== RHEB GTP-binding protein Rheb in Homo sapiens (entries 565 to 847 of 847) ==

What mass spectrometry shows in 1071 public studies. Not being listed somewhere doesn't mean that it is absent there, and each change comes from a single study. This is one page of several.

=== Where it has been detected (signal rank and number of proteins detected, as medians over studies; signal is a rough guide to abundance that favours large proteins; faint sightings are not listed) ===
- nasal mucosa: rank 2400 of 4000 (1 study)
- kidney cortex: rank 2900 of 6200 (1 study)
- jejunal enterocytes: rank 2900 of 6200 (1 study)
- OCI-AML2 cells: rank 2700 of 5200 (2 studies, 2700 to 2800)
- exocrine pancreas parenchyma: rank 2900 of 5900 (1 study)
- NLF cells: rank 2300 of 3600 (1 study)
- kidney: rank 2500 of 4500 (1 study)
- NALM-6 cells: rank 3500 of 8100 (1 study)
- SET-2 cells: rank 3000 of 5900 (1 study)
- OE33 cells: rank 2800 of 5500 (1 study)
- tumor-associated macrophages: rank 2600 of 4700 (2 studies, 1600 to 3700)
- HPB-ALL cells: rank 2200 of 3200 (1 study)
- intermediate monocytes: rank 2500 of 4100 (1 study)
- HaCaT cells (Homo sapiens with Human alphaherpesvirus 1): rank 3000 of 5800 (1 study)
- SK-N-BE(2) cells (Homo sapiens with Human alphaherpesvirus 3): rank 2900 of 5600 (1 study)
- right atrial appendage: rank 2500 of 3900 (1 study)
- iPSC-derived myoblasts: rank 3000 of 5700 (1 study)
- tumor: rank 3100 of 6200 (1 study)
- A549-hACE2 cells (Homo sapiens with Severe acute respiratory syndrome coronavirus 2): rank 3200 of 6700 (1 study)
- H4 cells: rank 2800 of 5100 (1 study)
- intestinal epithelial cell monolayers: rank 2900 of 5500 (1 study)
- stem cell-derived islets: rank 2700 of 4700 (1 study)
- SKM-1 cells: rank 3100 of 6000 (1 study)
- HCT-15 cells: rank 3000 of 5900 (2 studies, 2200 to 3900)
- A549-hACE2 cells: rank 3300 of 6700 (1 study)
- naive T cells: rank 2900 of 5400 (1 study)
- pancreatic stroma: rank 2900 of 5300 (1 study)
- myoblasts: rank 2300 of 3400 (1 study)
- HGEK-16 gingival keratinocytes (Homo sapiens with Aggregatibacter actinomycetemcomitans): rank 2300 of 3300 (1 study)
- SIG-M5 cells: rank 3100 of 5800 (1 study)
- right atrium: rank 2900 of 5200 (2 studies, 2800 to 3000)
- TIG-3 cells: rank 3300 of 6700 (1 study)
- meibomian gland carcinoma cells: rank 2500 of 3800 (1 study)
- head and neck squamous cell carcinoma tumor: rank 3900 of 9200 (1 study)
- craniopharyngioma: rank 2400 of 3600 (1 study)
- HEL cells: rank 3000 of 5500 (1 study)
- sperm: rank 2700 of 4500 (4 studies, 1100 to 3000)
- TEX cells: rank 3300 of 6800 (1 study)
- HBEC3-KT cells: rank 2800 of 4600 (1 study)
- skin tumor: rank 3300 of 6500 (1 study)
- left ventricle: rank 3100 of 5600 (4 studies, 2400 to 3800)
- HCCLM3 cells: rank 3200 of 5800 (1 study)
- bronchial epithelial cells: rank 2500 of 3700 (1 study)
- Ewing sarcoma xenograft tumors (Homo sapiens with Mus musculus): rank 3100 of 5600 (1 study)
- hepatocytes: rank 2800 of 4500 (1 study)
- enteroids: rank 3300 of 6300 (1 study)
- AML cells: rank 3200 of 6000 (3 studies, 3100 to 3800)
- RH36 cells: rank 2700 of 4300 (1 study)
- CD34+ bone marrow cells: rank 2700 of 4100 (1 study)
- liver: rank 3000 of 4900 (13 studies, middle half 2200 to 3100)
- pluripotent stem cell-derived neurons: rank 2700 of 4100 (1 study)
- KYSE-270 cells: rank 3900 of 8300 (1 study)
- interventricular septum: rank 3200 of 5400 (1 study)
- fibroblasts (Homo sapiens with Murine respirovirus): rank 3700 of 7300 (1 study)
- oral squamous cell carcinoma: rank 2900 of 4600 (1 study)
- colon mucosa: rank 3000 of 4900 (1 study)
- intracellular in epithelial cells (Pseudomonas aeruginosa with Homo sapiens): rank 2800 of 4200 (1 study)
- OCI-AML3 cells: rank 2900 of 4300 (3 studies, 2400 to 3000)
- bronchoalveolar lavage fluid: rank 3000 of 4600 (1 study)
- skeletal muscle: rank 3100 of 4900 (2 studies, 2700 to 3500)
- colon: rank 3000 of 4600 (4 studies, 2500 to 3600)
- ERα-CALUX cells: rank 3100 of 4700 (1 study)
- Burkitt lymphoma tumor: rank 3100 of 4900 (1 study)
- urinary bladder: rank 3100 of 4600 (1 study)
- KBM-7 cells: rank 4000 of 7500 (1 study)
- SEM cells: rank 4100 of 8100 (1 study)
- RC-K8 cells: rank 4000 of 7800 (1 study)
- HEL92.1.7 cells: rank 3500 of 5800 (1 study)
- H9 embryonic stem cells: rank 3100 of 4600 (1 study)
- aortic smooth muscle cells: rank 3500 of 5300 (1 study)
- peripheral blood leukemia cells: rank 3600 of 5700 (2 studies, 3300 to 4000)
- CD34+ hematopoietic stem/progenitor cells: rank 4200 of 7000 (1 study)
- bronchial epithelial cells (Homo sapiens with Severe acute respiratory syndrome-related coronavirus): rank 3700 of 5400 (1 study)
- choroid plexus organoids: rank 4000 of 6300 (1 study)
- SD-1 cells: rank 4000 of 5700 (1 study)
- hESC-derived organoids: rank 4500 of 7200 (1 study)
- kidney tubulointerstitium: rank 4400 of 6800 (1 study)
- thoracic aorta: rank 4600 of 6800 (1 study)

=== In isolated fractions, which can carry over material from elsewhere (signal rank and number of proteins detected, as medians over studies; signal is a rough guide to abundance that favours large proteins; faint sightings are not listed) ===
- IMR-90 cells, soluble fraction: rank 180 of 7100 (1 study)
- SHEP21N cells, membranes: rank 140 of 3200 (1 study)
- PANC-1 cells, extracellular vesicles: rank 230 of 2500 (1 study)
- HEK293F cells, cytosol: rank 340 of 2900 (1 study)
- MDA-MB-231 cells, cytosol: rank 460 of 4200 (1 study)
- SH-SY5Y cells, extracellular neuromelanin-like granules: rank 350 of 1900 (1 study)
- LAPC-4 cells, extracellular vesicles: rank 670 of 5600 (1 study)
- OVCAR-8 cells, cell surface: rank 360 of 1300 (1 study)
- HEK293F cells, microsomes: rank 620 of 3500 (1 study)
- ARPE-19 cells, extracellular vesicles: rank 430 of 1700 (1 study)
- vascular smooth muscle cells, extracellular vesicles: rank 660 of 3900 (1 study)
- angular gyrus, sarkosyl-insoluble fraction: rank 940 of 7500 (1 study)
- cerebral cortex, synaptoneurosomes: rank 810 of 5400 (1 study)
- K562 cells, lysosomal insoluble fraction: rank 670 of 3600 (1 study)
- NB-EBC1 cells, plasma membrane: rank 830 of 5000 (1 study)
- A549 cells, late endosomes (Homo sapiens with Influenza A virus): rank 1000 of 7200 (1 study)
- KE-37 cells, centrosomes: rank 660 of 3000 (1 study)
- brain white matter, myelin: rank 830 of 4600 (1 study)
- SK-N-BE(2)-C cells, plasma membrane: rank 870 of 4900 (1 study)
- SH-SY5Y cells, plasma membrane: rank 840 of 4600 (1 study)
- metastatic melanoma tissue, extracellular vesicles: rank 970 of 6000 (1 study)
- HEK293T cells, lysosomes: rank 650 of 2600 (1 study)
- frontal cortex, sarkosyl-insoluble fraction: rank 590 of 2100 (1 study)
- brain, sarkosyl-insoluble fraction: rank 650 of 2500 (1 study)
- L363 cells, cell surface: rank 730 of 3000 (1 study)
- Kelly cells, plasma membrane: rank 780 of 3400 (1 study)
- fibroblasts, cytosol: rank 1100 of 6100 (1 study)
- Expi293F cells, extracellular vesicles: rank 800 of 2900 (1 study)
- RPMI 8226 cells, cell surface: rank 870 of 3400 (1 study)
- fibroblasts, cytosol (Homo sapiens with Murine respirovirus): rank 1200 of 5900 (1 study)
- PC-3 cells, membranes: rank 1000 of 4600 (1 study)
- HBEC34-KT cells, culture medium: rank 1100 of 5000 (1 study)
- IMR-90 cells, insoluble fraction: rank 1400 of 7300 (1 study)
- HEK293T cells, extracellular vesicles: rank 950 of 3400 (2 studies, 690 to 1200)
- K562 cells, NP-40-soluble fraction: rank 1200 of 5400 (1 study)
- H1299 cells, nuclear inclusions: rank 960 of 3300 (1 study)
- spinal cord, synaptoneurosomes: rank 1300 of 5500 (1 study)
- neuroblastoma xenograft, plasma membrane: rank 1200 of 4300 (1 study)
- BEAS-2B cells, cytoplasm: rank 1100 of 3800 (1 study)
- HEK293F cells, cytoplasm: rank 1400 of 5700 (1 study)
- angular gyrus, Sarkosyl-soluble fraction: rank 1200 of 4000 (1 study)
- NGP cells, plasma membrane: rank 1400 of 5500 (1 study)
- Huh7 cells, cytoplasm: rank 1500 of 5700 (1 study)
- engineered vascular tissue, ECM-enriched extract (guanidine): rank 1800 of 7800 (1 study)
- foreskin fibroblasts, cytoplasm: rank 1700 of 5900 (1 study)
- A549 cells, early endosomes (Homo sapiens with Influenza A virus): rank 1900 of 7400 (1 study)
- engineered vascular tissue, soluble extract: rank 2300 of 8100 (1 study)

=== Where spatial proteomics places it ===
- cytosol: HEK293 cells, SGBS adipocytes, SGBS preadipocytes, THP-1 cells, iPSC-CMs, A549 cells
- dense cytosol: MRC-5 cells, fibroblasts
- cytoplasm: MRC-5 cells, fibroblasts

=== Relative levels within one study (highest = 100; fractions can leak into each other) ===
- kidney cancer cell lines 100, central nervous system cancer cell lines 71, skin cancer cell lines 64, stomach cancer cell lines 57, down to esophagus cancer cell lines 31
- HCC70 cells 100, BT-549 cells 99, HCC1954 cells 98, HCC1569 cells 97, down to LCC2 cells 52
- BT-20 cells 100, HCC38 cells 71, CAL-51 cells 66, HCC1143 cells 63, down to T47D cells 45
- MDA-MB-231 cells 100, BT-549 cells 79, HCC2157 cells 79, MDA-MB-468 cells 64, down to MDA-MB-453 cells 45
- liver sinusoidal endothelial cells 100, hepatic stellate cells 93, Kupffer cells 49, hepatocytes 10
- HT-29 cells 100, RKO cells 92, induced pluripotent stem cells 56
- A-498 cells 100, ACHN cells 83, Caki-1 cells 78, Caki-2 cells 47, down to ECRF24 cells 32
- BEL-1 cells cell surface 100, KOPN-8 cells cell surface 68, SEM cells cell surface 61, TOM-1 cells cell surface 43, down to EBV B lymphoblastoid cells cell surface 10
- RS4;11 cells 100, Mono-Mac-6 cells 93, NB4 cells 93, PL-21 cells 91, down to SD-1 cells 20
- SK-MEL-1 cells 100, SK-MEL-3 cells 81, SH-4 cells 73, G-361 cells 52, down to A375 cells 26
- COR-L24 cells 100, TT cells 67, SU.86.86 cells 42, KYSE-270 cells 25
- fractions of trophectoderm stem cells: extracellular vesicles 100, whole 30
- SK-N-AS cells 100, CAL-33 cells 59, HEK293T cells 52, Jurkat cells 41
- RPE1 cells 100, HEK293T cells 55, HCT116 cells 53, U2OS cells 29
- SNU-387 cells 100, SNU-182 cells 65, PH5CH hepatocytes 46, PLC/PRF/5 cells 44, down to HepG2 cells 14
- SK-MEL-2 cells 100, NCI-H1975 cells 80, A431 cells 72, BLM cells 64, down to Jurkat cells 29
- Panc 10.05 cells 100, PANC-1 cells 75, AsPC-1 cells 63, HPAC cells 53, down to SW1990 cells 36
- SNU-387 cells 100, SNU-182 cells 66, PH5CH-LTm cells 52, PH5CM-LTb1 cells 49, down to HepG2 cells 15
- NCI-H1975 cells culture medium 100, NCI-H1437 cells culture medium 75, NCI-H23 cells culture medium 49
- GIN31 cells 100, GIN8 cells 38, astrocytes 33, GIN28 cells 23
- GIN31 cells membranes 100, GIN8 cells membranes 49, GIN28 cells membranes 28, astrocytes membranes 24
- CaOV3 cells 100, KURAMOCHI cells 89, OVSAHO cells 76, ES-2 cells 71, down to A2780 cells 33
- fractions of neural stem cells: cytosol 100, whole 89, nucleus 32
- MDA-MB-231 cells 100, BT-549 cells 67, MCF10A cells 19

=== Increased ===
- 22Rv1 prostate cancer cells vs benign RWPE-1 cells, both in MEM, in human 22Rv1 prostate cancer cells vs human RWPE-1 benign prostate epithelial cells: 2.4× (n=3)
- TGS1 knockdown vs control shRNA, in human acute myeloid leukaemia cells: 1.5× (n=3)
- osteogenic induction for 14 days vs growth medium (day 0), mock control cells, in human ASC/TERT1 adipose-derived mesenchymal stem cells carrying an empty vector: 1.7× (n=3)
- osteogenic induction for 14 days vs growth medium (day 0), control shRNA cells, in human ASC/TERT1 adipose-derived mesenchymal stem cells carrying a control shRNA vector: 1.8× (n=3)
- EBV infection (2 days) vs uninfected, in primary B cells isolated from human peripheral blood and cultured: 1.7× (n=3)
- EBV infection (4 days) vs uninfected, in primary B cells isolated from human peripheral blood and cultured: 1.8× (n=3)
- EBV infection (7 days) vs uninfected, in primary B cells isolated from human peripheral blood and cultured: 1.7× (n=3)
- EBV infection (14 days) vs uninfected, in primary B cells isolated from human peripheral blood and cultured: 1.6× (n=3)
- BT-549 triple-negative breast cancer cells vs non-tumorigenic MCF-10A cells, in human BT-549 breast cancer cells vs human MCF-10A breast epithelial cells: 3.5× (n=9)
- SARS-CoV-2 infection (24 h) vs mock, in human Calu-3 cells: 1.6× (n=3)
- day 120 vs day 0 of differentiation, in human cerebral organoids derived from stem cells: 1.3× (n=4)
- primary colorectal cancer tumour vs normal colon tissue, in formalin-fixed paraffin-embedded tissue from colorectal cancer patients: 1.6× (n=16)
- cortical organoids (IDMA medium) vs undifferentiated iPSCs, in 10-week cortical organoids differentiated from human induced pluripotent stem cells vs human induced pluripotent stem cells (UCLiOO017-A-1 line): 2.3× (n=3)
- cortical organoids (BrainPhys medium) vs undifferentiated iPSCs, in 10-week cortical organoids differentiated from human induced pluripotent stem cells vs human induced pluripotent stem cells (UCLiOO017-A-1 line): 2.3× (n=3)
- neoplastic parenchyma vs histologically healthy acinar parenchyma, in microdissected parenchymal regions of pancreas from pancreatic ductal adenocarcinoma patients: 1.7× (n=9)
- invasive carcinoma vs FOXJ1-negative epithelium, in laser-microdissected epithelial cells from human fallopian tube lesions and high-grade serous carcinoma: 1.7× (n=6)
- CB093 (24 h) vs DMSO, in human HCT-116 colon cancer cells: 1.5× (n=4)
- COX6B1 knockout vs wild type, in human HEK293 cells: 1.5× (n=3)
- MG132 vs DMSO in complete medium, in human HEK293T cells: 2.2× (n=4)
- MG132 vs DMSO in cysteine-free medium, in human HEK293T cells: 2.7× (n=4)
- LYSET knockout vs wild type, in lysosomes purified from human HEK293T cells: 2.5× (n=3)
- day 40 neurons vs undifferentiated iPSCs, in human iPSC-derived NGN2-induced glial-free excitatory neurons (igNeurons) differentiated from iPSCs: 1.6× (n=3)
- pro-fibrotic conditions (no bFGF, higher seeding density) vs control (bFGF), in decellularized extracellular matrix deposited by iPSC-derived cardiac fibroblasts: 1.8× (n=3)
- ATP6V1E1 knockdown vs non-targeting control, in lysosomes isolated by Lyso-IP from human K562 CRISPRi cells (total lysosomal extract): 1.7× (n=3)
- hepatocellular carcinoma tumor vs adjacent non-tumor tissue, in liver tissue from patients with hepatocellular carcinoma: 2.4× (n=124)
- hepatocellular carcinoma tumor vs matched adjacent non-tumor tissue, in liver tissue of hepatocellular carcinoma patients: 2.1× (n=8)
- hepatocellular carcinoma tumor vs adjacent non-tumorous liver, in immune cell-depleted cell pellets (tumor, hepatocyte and stromal cells) from liver tissue of patients with hepatocellular carcinoma: 1.7× (n=29)
- M1 macrophages vs monocytes, in monocyte-derived myeloid cells from healthy human blood donors vs monocytes from healthy human blood donors: 3.3× (n=3)
- M2 macrophages vs monocytes, in monocyte-derived myeloid cells from healthy human blood donors vs monocytes from healthy human blood donors: 2.6× (n=3)
- FGF2 (24 h) vs control, in human MCF-7 breast cancer cells: 1.6× (n=3)
- FGF4 (24 h) vs control, in human MCF-7 breast cancer cells: 1.7× (n=3)
- MDA-MB-231 triple-negative breast cancer cells vs non-tumorigenic MCF-10A cells, in human MDA-MB-231 breast cancer cells vs human MCF-10A breast epithelial cells: 5.3× (n=9)
- radioresistant vs parental (radiosensitive), in human MDA-MB-231 triple-negative breast cancer cells: 1.7× (n=3)
- RMC-7977 (168 h) vs DMSO, in human PANC-1 pancreatic cancer cells: 1.6× (n=3)
- pancreatoblastoma vs normal, in formalin-fixed paraffin-embedded pancreas tissue from people: 1.8× (n=9)
- pancreatic ductal adenocarcinoma vs normal, in formalin-fixed paraffin-embedded pancreas tissue from people: 1.5× (n=9)
- PC3 prostate cancer cells vs benign RWPE-1 cells, both in MEM, in human PC3 prostate cancer cells vs human RWPE-1 benign prostate epithelial cells: 3.3× (n=3)
- day 8 vs day 0 of neuronal induction, 2D culture, in human ReNcell neural stem cells differentiated into neurons: 1.5× (n=2)
- day 18 vs day 0 of neuronal induction, 2D culture, in human ReNcell neural stem cells differentiated into neurons: 1.6× (n=2)
- day 8 vs day 0 of neuronal induction, 3D culture, in human ReNcell neural stem cells differentiated into neurons: 1.5× (n=2)
- day 18 vs day 0 of neuronal induction, 3D culture, in human ReNcell neural stem cells differentiated into neurons: 1.7× (n=2)
- FLCN knockout vs FLCN wild-type, in human RPTEC/TERT1 renal proximal tubular epithelial cells: 1.7× (n=3)
- 10 µM TBBPA vs DMSO (8 days), in in vitro differentiated human SGBS adipocytes: 1.7× (n=4)
- 10 µM TCBPA vs DMSO (8 days), in in vitro differentiated human SGBS adipocytes: 1.8× (n=4)
- 2 days after wounding vs 1 day after wounding, in full-thickness skin biopsies from leg wounds of healthy older adults: 1.3× (n=14)
- VZV infection (48 h) vs uninfected, in human SK-N-BE2 neuroblastoma cells: 1.6× (n=12)
- periprosthetic joint infection vs non-infectious arthroplasty failure, in sonicate fluid from arthroplasty components removed at revision surgery from people: 1.8× (n=24)
- TNF plus cycloheximide (4 h) vs before treatment, in culture supernatant of human THP-1 cells: 2.2× (n=4)

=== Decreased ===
- 6 Gy irradiation (48 h) vs untreated, in PBRM1 knockout cells, in human 1BR3-hTERT immortalized fibroblasts: 1.4× (n=2)
- vemurafenib (24 h) vs untreated, in human A375 melanoma cells: 1.6× (n=3)
- HIV-1 and SARS-CoV-2 co-infection vs mock, in primary human brain astrocytes cultured from healthy cortical tissue: 1.6× (n=3)
- Barrett's esophagus vs normal esophagus, in esophageal biopsies from humans: 2.6× (n=5)
- doxycycline-induced EWSR1-FLI1 knockdown vs untreated, in human EW-22 Ewing sarcoma cells with doxycycline-inducible EWSR1-FLI1 shRNA: 1.6× (n=3)
- MFN2-FLAG re-expression vs MFN2 knockout, in human HEK293 cells: 1.5× (n=5)
- day 12 of hepatogenic differentiation vs day 0 undifferentiated, in human induced pluripotent stem cells undergoing hepatogenic differentiation: 2.5× (n=4)
- day 12 of HC3X differentiation vs day 0 undifferentiated, in human induced pluripotent stem cells undergoing hepatogenic differentiation: 2.8× (n=4)
- 25 µM mitragynine (24 h) vs DMSO vehicle, in human HT-29 colorectal adenocarcinoma cells: 2.1× (n=5)
- 50 µM mitragynine (24 h) vs DMSO vehicle, in human HT-29 colorectal adenocarcinoma cells: 1.8× (n=5)
- day 7 vs day 0 of differentiation, in human imBMEP-A immortalized bone marrow erythroid progenitor cells: 1.6× (n=8)
- day 1 vs day 0 of neuronal differentiation, in H9 human embryonic stem cells differentiating into induced neurons by NGN2 induction: 1.4× (n=2)
- day 2 vs day 0 of neuronal differentiation, in H9 human embryonic stem cells differentiating into induced neurons by NGN2 induction: 1.5× (n=2)
- day 4 vs day 0 of neuronal differentiation, in H9 human embryonic stem cells differentiating into induced neurons by NGN2 induction: 1.6× (n=2)
- day 6 vs day 0 of neuronal differentiation, in H9 human embryonic stem cells differentiating into induced neurons by NGN2 induction: 1.5× (n=2); this study has 3 more such comparisons
- day 4 of differentiation vs day 0 iPSCs, in human Ff-I01 iPSCs differentiated into hepatocyte-like cells in 2D culture: 1.5× (n=2)
- day 7 of differentiation vs day 0 iPSCs, in human Ff-I01 iPSCs differentiated into hepatocyte-like cells in 2D culture: 1.7× (n=3)
- day 9 of differentiation vs day 0 iPSCs, in human Ff-I01 iPSCs differentiated into hepatocyte-like cells in 2D culture: 1.8× (n=3)
- day 11 of differentiation vs day 0 iPSCs, in human Ff-I01 iPSCs differentiated into hepatocyte-like cells in 2D culture: 2× (n=3); this study has 2 more such comparisons
- PMA vs untreated, in SNORD127-inactivated cells, in human K562 cells with SNORD127 gene inactivated: 2× (n=3)
- differentiation day 1 (24 h) vs proliferating myoblasts (day -1), in immortalized human KM155C25 skeletal muscle satellite cells: 1.8× (n=3)
- differentiation day 2 (48 h) vs proliferating myoblasts (day -1), in immortalized human KM155C25 skeletal muscle satellite cells: 1.8× (n=3)
- differentiation day 3 (72 h) vs proliferating myoblasts (day -1), in immortalized human KM155C25 skeletal muscle satellite cells: 1.7× (n=3)
- differentiation day 4 (96 h) vs proliferating myoblasts (day -1), in immortalized human KM155C25 skeletal muscle satellite cells: 1.7× (n=3)
- cisplatin-resistant vs cisplatin-sensitive, in human MDA-MB-231 triple-negative breast cancer cells: 1.9× (n=3)
- doxycycline-induced EWSR1-FLI1 knockdown vs untreated, in human MHH-ES-1 Ewing sarcoma cells with doxycycline-inducible EWSR1-FLI1 shRNA: 1.5× (n=3)
- wild-type COX4I1 cDNA vs empty vector, in mitochondria isolated from COX4I1-knockout human MOLM-13 leukemia cells: 1.3× (n=3)
- day 59 duct-like organoids vs day 13 pancreatic progenitors, in pancreatic cells differentiated in vitro from human embryonic stem cell line HUES8: 1.8× (n=3)
- ELX/TEZ/IVA treatment vs baseline before treatment, in sputum of people with cystic fibrosis: 1.7× (n=23)
- chronic vs acute stimulation at day 8, in in vitro stimulated primary human T cells: 2.8× (n=3)
- PMA-differentiated M0 macrophages vs undifferentiated THP-1 monocytes, in PMA-differentiated human THP-1 macrophages vs human THP-1 cells: 1.6× (n=3)
- TBXT-inhibiting DARPin D4 vs control DARPin E3_5, both with non-targeting sgRNA, in human UM-Chor1 chordoma cells expressing Cas9: 1.7× (n=3)
- TBXT-inhibiting DARPin D4 vs control DARPin E3_5, both with IGFBP3 knockout, in human UM-Chor1 chordoma cells expressing Cas9: 1.7× (n=3)
- TA shRNA knockdown vs no knockdown, both with doxycycline for 9 days, in human WaGa Merkel cell carcinoma cells: 2× (n=3)

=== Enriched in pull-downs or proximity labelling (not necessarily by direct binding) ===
- p62 pull-down vs IgG control, untreated cells, in anti-p62 immunoprecipitates from human A549 cells vs IgG control immunoprecipitates from human A549 cells: 3.4× (n=4)
- FLAG-PLIN5 pull-down vs FLAG-β-Gal pull-down, in anti-FLAG pull-downs from human AC16 cardiomyocytes: quantified only in PLIN5 wt IP (n=3)
- FLAG-PLIN5(Δ461-463) pull-down vs FLAG-β-Gal pull-down, in anti-FLAG pull-downs from human AC16 cardiomyocytes: quantified only in PLIN5 Δ461-463 IP (n=3)
- C10TeOPP probe vs FPP control, in streptavidin pull-downs of OSTAC-biotinylated proteins from human AML-3 leukemia cells: 4.3× (n=3)
- StcE E447D pull-down vs unenriched lysate, in StcE E447D mucin pull-downs from human Capan-2 pancreatic cancer cell lysate vs human Capan-2 pancreatic cancer cell lysate: 13× (n=3)
- BirA*-GR pull-down vs BirA* alone, both vehicle-treated, in BioID streptavidin pull-downs of BirA*-GR from human Flp-In T-REx 293 cells vs streptavidin pull-downs of BirA* control from human Flp-In T-REx 293 cells: 5.4× (n=2)
- ADAR1 p150 EAA mutant bait vs GFP control bait, no interferon, in tagged-bait pull-downs from human Flp-In T-REx 293 cells: 2.9× (n=3)
- CD47 delta TM pull-down vs control vector, in anti-HA pull-downs from human glioblastoma cells: quantified only in CD47 delta TM (n=4)
- TOM20-miniTurbo BioID vs CPT1A-miniTurbo BioID control, in streptavidin pull-downs of biotinylated proteins from human HCT116 cells expressing endogenous miniTurbo fusions: 2× (n=2)
- TurboID-SCAPER pull-down vs untagged cells, both with combretastatin A4, in streptavidin pull-downs of biotinylated proteins from human Flp-In T-REx HEK293 cells: 9.8× (n=2)
- HA-miniTurboID-DPP9 S730A pull-down vs cells without bait, both with thapsigargin, in streptavidin pull-downs of biotinylated proteins from human HEK293 DPP9 knockout Flp-In T-REx cells: quantified only in mTB-DPP9 S730A bait (n=2)
- PKA C alpha W197R pull-down vs negative control, in anti-FLAG pull-downs from human HEK293 cells: quantified only in PKA Ca W197R (n=2)
- lysosomal APEX2 (LAMP1) vs cytosolic APEX2 (NES), in streptavidin pull-downs of APEX2-biotinylated proteins from human HEK293T cells: 2.7× (n=3)
- TurboID::SQSTM1 pull-down vs TurboID alone, in streptavidin pull-downs of biotinylated proteins from human HEK-293T cells transduced with lentiviral constructs: 5.2× (n=4)
- IRE1α-TurboID vs V5-TurboID control, both with DMSO, in streptavidin pull-downs of biotinylated proteins from human HMC-1.2 mast cell leukemia cells expressing IRE1α-TurboID vs streptavidin pull-downs of biotinylated proteins from human HMC-1.2 mast cell leukemia cells expressing V5-TurboID: 3.5× (n=3)
- IRE1α-TurboID vs V5-TurboID control, both with tunicamycin, in streptavidin pull-downs of biotinylated proteins from human HMC-1.2 mast cell leukemia cells expressing IRE1α-TurboID vs streptavidin pull-downs of biotinylated proteins from human HMC-1.2 mast cell leukemia cells expressing V5-TurboID: 2.1× (n=3)
- farnesyl-azide labeled pull-down vs unlabeled control, in farnesyl-azide pull-downs from human NCI-H1975 lung cancer cells: 2.3× (n=3)
- farnesyl-azide labeled pull-down vs unlabeled control, in farnesyl-azide pull-downs from human NCI-H2009 lung cancer cells: 2.2× (n=3)
- farnesyl-azide labeled pull-down vs unlabeled control, in farnesyl-azide pull-downs from human NCI-H727 lung cancer cells: 2.6× (n=3)

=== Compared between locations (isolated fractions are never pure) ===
- late vs early endosomes, infected without amphotericin B, in Homo sapiens A549 cells: 2.2× higher (n=3)
- primary adipocytes vs stromal vascular fraction, in Homo sapiens: 2× higher (n=7)
- P1 subpopulation vs unfractionated bulk sEVs, in Homo sapiens cardiac progenitor cells extracellular vesicles: 2.7× higher (n=4)
- nucleus vs cytosol, resting cells, in Homo sapiens CD4+ T cells: 3.4× lower (n=3)
- membrane/organelle fraction vs cytosol, resting cells, in Homo sapiens CD4+ T cells: 2.5× lower (n=3)
- nucleus vs cytoplasm in mock-infected cells, in Homo sapiens cultured cells: 7.9× lower (n=4)
- fibroblasts vs iPSCs, in Homo sapiens: 1.4× higher (n=3)
- nuclear vs cytoplasmic fraction, mock-infected, in Homo sapiens foreskin fibroblasts: 3.6× lower (n=3)
- HCT116 vs HCT15 cells, both with BSA vehicle, in Homo sapiens: 2.2× higher (n=6)
- nuclear fraction vs cytoplasmic fraction, in Homo sapiens HEK293F cells: 3.8× lower (n=4)
- hepatic stellate cells vs hepatocytes, in Homo sapiens: 9.6× higher (n=3)
- HepG2 cells vs PH5CH hepatocytes, in Homo sapiens: 3.2× lower (n=3)
- HLE cells vs PH5CH hepatocytes, in Homo sapiens: 1.7× lower (n=3)
- HT-29 cells vs iPSCs, in Homo sapiens: 1.8× higher (n=3)
- 100,000 g pellet vs 10,000 g pellet, in extracellular vesicles from conditioned medium of human Jurkat cells: 1.8× higher (n=3)
- KURAMOCHI vs NIHOVCAR3 cells, in Homo sapiens: 1.9× higher (n=6)
- liver sinusoidal endothelial cells vs hepatocytes, in Homo sapiens: 9.8× higher (n=3)
- nucleus vs whole cell input, in human neural stem cells: 2.8× lower (n=4)
- nucleus vs cytosol, in human neural stem cells: 3.1× lower (n=4)
- ductal organoids vs exocrine tissue, in Homo sapiens: 2.4× lower (n=2)
- PC3 vs 22RV1 cells, both vehicle controls in full medium, in Homo sapiens: 3.1× higher (n=2)
- RKO cells vs iPSCs, in Homo sapiens: 1.6× higher (n=3)
- small extracellular vesicles vs cell lysate, in human SW620 colorectal cancer cells: 1.9× higher (n=3)
- large extracellular vesicles vs cell lysate, in human SW620 colorectal cancer cells: 1.6× higher (n=3)
- extracellular vesicles vs whole cell lysate, in Homo sapiens trophectoderm stem cells: 3× higher (n=6)

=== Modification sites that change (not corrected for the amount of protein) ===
- S130 phosphorylation (Q15382): USP7 inhibitor (2 h) vs untreated, in human retinal pigment epithelial cells: 2.6× higher (n=3)
- S130 phosphorylation (Q15382): USP7 inhibitor (4 h) vs untreated, in human retinal pigment epithelial cells: 4.6× higher (n=2)
- S130 phosphorylation (Q15382): okadaic acid vs untreated, in human retinal pigment epithelial cells: 2.6× higher (n=3)
- S175 phosphorylation (Q15382): DYRK1A(WT)-SFB overexpression vs parental, in human RPE-1 retinal pigment epithelial cells: 2.1× lower (n=4)
- S175 phosphorylation (Q15382): kinase-dead DYRK1A(K188R)-SFB vs wild-type DYRK1A-SFB overexpression, in human RPE-1 retinal pigment epithelial cells: 1.6× higher (n=4)